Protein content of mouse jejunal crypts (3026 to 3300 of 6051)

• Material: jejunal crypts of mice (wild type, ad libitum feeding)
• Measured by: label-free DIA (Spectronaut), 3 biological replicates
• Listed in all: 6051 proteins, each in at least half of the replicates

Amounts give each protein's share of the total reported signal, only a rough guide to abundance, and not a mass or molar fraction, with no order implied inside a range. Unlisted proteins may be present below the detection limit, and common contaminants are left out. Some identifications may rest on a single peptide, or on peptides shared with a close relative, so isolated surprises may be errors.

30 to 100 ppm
Abcb6 [Q9DC29]; Abi1 [Q8CBW3]; Acaca [Q5SWU9]; Acadsb [Q9DBL1]; Agap1 [Q8BXK8]; Agk [Q9ESW4]; Agmat [A2AS89]; Akap8 [Q9DBR0]; Akap9 [Q70FJ1]; Aldh5a1 [Q8BWF0]; Anapc7 [Q9WVM3]; Angel2 [Q8K1C0]; Anks4b [Q8K3X6]; Arhgap27 [A2AB59]; Arhgef1 [Q61210]; Atp1b3 [P97370]; Atp2c1 [Q80XR2]; Atp9a [O70228].
Atrx [Q61687]; Baz2a [Q91YE5]; Bcap29 [Q61334]; Bco2 [Q99NF1]; Borcs5 [Q9D920]; Brox [Q8K2Q7]; Bud23 [Q9CY21]; Ca8 [P28651]; Ccdc51 [Q3URS9]; Ccdc93 [Q7TQK5]; Ccz1 [Q8C1Y8]; Cdcp1 [Q5U462]; Cdk4 [P30285]; Cdk6 [Q64261]; Cert1 [Q9EQG9]; Chchd5 [Q9CQP3]; Chrac1 [Q9JKP8]; Cic [Q924A2].
Clca4a [Q6Q473]; Clec2d [Q91V08]; Clmn [Q8C5W0]; Clptm1l [Q8BXA5]; Cog7 [Q3UM29]; Colgalt1 [Q8K297]; Commd3 [Q63829]; Cops6 [O88545]; Coq5 [Q9CXI0]; Cox15 [Q8BJ03]; Cpq [Q9WVJ3]; Creg1 [O88668]; Crot [Q9DC50]; Ctsl [P06797]; Cul2 [Q9D4H8]; Dcaf13 [Q6PAC3]; Dctn5 [Q9QZB9]; Dcun1d1 [Q9QZ73].
Ddc [O88533]; Ddx50 [Q99MJ9]; Dhodh [O35435]; Diablo [Q9JIQ3]; Dip2a [Q8BWT5]; Dnajc2 [P54103]; Dock7 [Q8R1A4]; Dynlt1 [P51807]; Ebag9 [Q9D0V7]; Eea1 [Q8BL66]; Efnb1 [P52795]; Ei24 [Q61070]; Eif2ak2 [Q03963]; Elovl5 [Q8BHI7]; Elovl7 [Q9D2Y9]; Endod1 [Q8C522]; Entpd7 [Q3TCT4]; Ercc3 [P49135].
Esrra [O08580]; Etv6 [P97360]; Exoc1 [Q8R3S6]; Fam3b [Q9D309]; Fam3c [Q91VU0]; Fcgrt [Q61559]; Fgd4 [Q91ZT5]; Fmc1 [Q9CR13]; Fth1 [P09528]; Gal3st2 [Q6XQH0]; Galt [Q03249]; Gatc [Q8CBY0]; Gdi1 [P50396]; Gigyf2 [Q6Y7W8]; Gip [P48756]; Git1 [Q68FF6]; Glce [Q9EPS3]; Gmpr2 [Q99L27].
Golim4 [Q8BXA1]; Gopc [Q8BH60]; Gorab [Q8BRM2]; Gosr2 [O35166]; Gpr39 [Q5U431]; Gstm3 [P19639]; Gtf2f2 [Q8R0A0]; H2-T23 [P06339]; Hars2 [Q99KK9]; Haus4 [Q8BFT2]; Hddc2 [Q3SXD3]; Hdhd5 [Q91WM2]; Hexa [P29416]; Hook1 [Q8BIL5]; Hsd11b2 [P51661]; Hsd17b2 [P51658]; Hspa13 [Q8BM72]; Ints11 [Q9CWS4].
Ints3 [Q7TPD0]; Irx4 [Q9QY61]; Itm2b [O89051]; Kdm1a [Q6ZQ88]; Kdm2a [P59997]; Kiaa2013 [Q91X21]; Kif2c [Q922S8]; Kpna3 [O35344]; Krr1 [Q8BGA5]; Krtcap3 [Q8K177]; Lhpp [Q9D7I5]; Map2k3 [O09110]; Map3k20 [Q9ESL4]; Mcee [Q9D1I5]; Mdc1 [Q5PSV9]; Memo1 [Q91VH6]; Mob4 [Q6PEB6]; Mocs2 [Q9Z224].
Mov10 [P23249]; Mrpl33 [Q9CQP0]; Mrpl42 [Q9CPV3]; Mrpl43 [Q99N89]; Mrps11 [Q9DCA2]; Mrps21 [P58059]; Mrps24 [Q9CQV5]; Mrps9 [Q9D7N3]; mt-Nd3 [P03899]; Mta3 [Q924K8]; Myo1e [E9Q634]; Nae1 [Q8VBW6]; Ndufaf3 [Q9JKL4]; Necap1 [Q9CR95]; Nectin3 [Q9JLB9]; Nelfa [Q8BG30]; Nenf [Q9CQ45]; Ngly1 [Q9JI78].
Ngrn [Q99KS2]; Nhp2 [Q9CRB2]; Nhsl3 [A2A7S8]; Nlrp3 [Q8R4B8]; Nlrp6 [Q91WS2]; Nlrx1 [Q3TL44]; Noc2l [Q9WV70]; Nop16 [Q9CPT5]; Nqo1 [Q64669]; Nt5c3a [Q9D020]; Nt5dc1 [Q8C5P5]; Nubp2 [Q9R061]; Nudt14 [Q9D142]; Nvl [Q9DBY8]; Oga [Q9EQQ9]; Oxsm [Q9D404]; Pbk [Q9JJ78]; Pdcd2 [P46718].
Pde2a [Q922S4]; Plaa [P27612]; Plekhg3 [Q4VAC9]; Pm20d1 [Q8C165]; Pofut1 [Q91ZW2]; Polr2h [Q923G2]; Polr2k [Q63871]; Ppan [Q91YU8]; Ppil1 [Q9D0W5]; Ppp4c [P97470]; Ppp4r3a [Q6P2K6]; Ppp6c [Q9CQR6]; Ppt2 [O35448]; Ppwd1 [Q8CEC6]; Prkab1 [Q9R078]; Prkra [Q9WTX2]; Prorsd1 [Q9D820]; Prpf38b [Q80SY5].
Prps1 [Q9D7G0]; Prpsap1 [Q9D0M1]; Psmd5 [Q8BJY1]; Psmd7 [P26516]; Psmg3 [Q9CZH3]; Ptdss2 [Q9Z1X2]; Ptpn2 [Q06180]; Ptpra [P18052]; Ptprf [A2A8L5]; Pum3 [Q8BKS9]; Pxn [Q8VI36]; Q91V76 (Ester hydrolase C11orf54 homolog); Q9CRC3 (UPF0235 protein C15orf40 homolog); Qsox2 [Q3TMX7]; Rab5b [P61021]; Rab5if [Q9CQT9]; Rab8a [P55258]; Rabl3 [Q9D4V7].
Ralb [Q9JIW9]; Rbbp6 [P97868]; Rbm42 [Q91V81]; Rcl1 [Q9JJT0]; Rdh14 [Q9ERI6]; Retreg3 [Q9CQV4]; Rheb [Q921J2]; Rnf186 [Q9D241]; Rnf2 [Q9CQJ4]; Rp2 [Q9EPK2]; Rpf2 [Q9JJ80]; Rpp30 [O88796]; Rpp40 [Q8R1F9]; Rrp1b [Q91YK2]; Rtf1 [A2AQ19]; S100a13 [P97352]; Sarg [Q8BI29]; Scaf8 [Q6DID3].
Scyl1 [Q9EQC5]; Sdhaf2 [Q8C6I2]; Septin6 [Q9R1T4]; Sft2d3 [Q9CSV6]; Sfxn2 [Q925N2]; Sfxn3 [Q91V61]; Shoc2 [O88520]; Siae [P70665]; Slc1a4 [O35874]; Slc35f2 [Q7TML3]; Slc38a10 [Q5I012]; Slc43a2 [Q8CGA3]; Slc44a3 [Q921V7]; Slc7a5 [Q9Z127]; Smad4 [P97471]; Smap2 [Q7TN29]; Smchd1 [Q6P5D8]; Smn1 [P97801].
Smpdl3a [P70158]; Smyd5 [Q3TYX3]; Sntb1 [Q99L88]; Spint2 [Q9WU03]; Stag2 [O35638]; Stat3 [P42227]; Stk24 [Q99KH8]; Strip1 [Q8C079]; Suds3 [Q8BR65]; Suox [Q8R086]; Surf6 [P70279]; Sympk [Q80X82]; Synm [Q70IV5]; Sytl2 [Q99N50]; Tfip11 [Q9ERA6]; Thoc5 [Q8BKT7]; Thumpd1 [Q99J36]; Thumpd3 [P97770].
Thyn1 [Q91YJ3]; Tmem14c [Q9CQN6]; Tmem236 [A2ARJ3]; Tmem87a [Q8BXN9]; Tomm34 [Q9CYG7]; Tsen54 [Q8C2A2]; Tssc4 [Q9JHE7]; Ttc39a [A2ACP1]; Twsg1 [Q9EP52]; Ube2g2 [P60605]; Ubqln2 [Q9QZM0]; Uhrf1 [Q8VDF2]; Unc45a [Q99KD5]; Usp16 [Q99LG0]; Usp47 [Q8BY87]; Usp48 [Q3V0C5]; Utp20 [Q5XG71]; Vps35l [Q8BWQ6].
Wapl [Q65Z40]; Wdr3 [Q8BHB4]; Wtap [Q9ER69]; Zfr [O88532]; Znf593 [Q9DB42].